Semaphorin-4F (Sema4f), Mus musculus

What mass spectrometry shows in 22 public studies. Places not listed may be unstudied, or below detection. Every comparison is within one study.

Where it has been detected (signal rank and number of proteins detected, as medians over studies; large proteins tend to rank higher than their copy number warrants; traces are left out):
- gonadal adipose tissue	#1300 of 6400 (1 study)
- subcutaneous white adipose tissue	#1700 of 6100 (1 study)
- dentate gyrus	#2200 of 4700 (1 study)
- Th2 cells	#3000 of 7200 (2 studies, 2600 to 3300)
- hippocampal neurons	#3700 of 8000 (1 study)
- cerebellum	#3800 of 6900 (1 study)
- Th17 cells	#3900 of 6000 (1 study)
- striatum	#4600 of 7800 (1 study)
- hypothalamus	#4400 of 7100 (2 studies, 4300 to 4400)
- hippocampus	#4700 of 7000 (4 studies, 1200 to 5300)
- cortical neurons	#5500 of 8600 (1 study)
- brain	#5800 of 9400 (3 studies, 4300 to 6500)
- primary neurons	#6100 of 9200 (1 study)

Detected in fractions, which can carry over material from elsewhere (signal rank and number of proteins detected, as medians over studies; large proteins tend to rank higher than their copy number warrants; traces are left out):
- brain, extracellular vesicles	#650 of 3700 (1 study)

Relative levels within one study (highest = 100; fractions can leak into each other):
- gonadal adipose tissue 100, subcutaneous white adipose tissue 70, brain 21, stomach 16, down to lung 12

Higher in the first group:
- spared nerve injury vs sham, 7 days after surgery, in L3-5 dorsal root ganglia of 12-week-old male mice: 1.5-fold (n=6)
- spared nerve injury vs sham, 10 days after surgery, in L3-5 dorsal root ganglia of 4-week-old male mice: 1.6-fold (n=6)
- spared nerve injury vs sham surgery, 7 days after, in sciatic nerve of 12-week-old male mice: quantified only in male 12w SNI d7 (n=6)

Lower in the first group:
- oxaliplatin (50 uM, 48 h) vs vehicle, in cultured dorsal root ganglion explants of adult wild-type mice: 1.6-fold (n=4)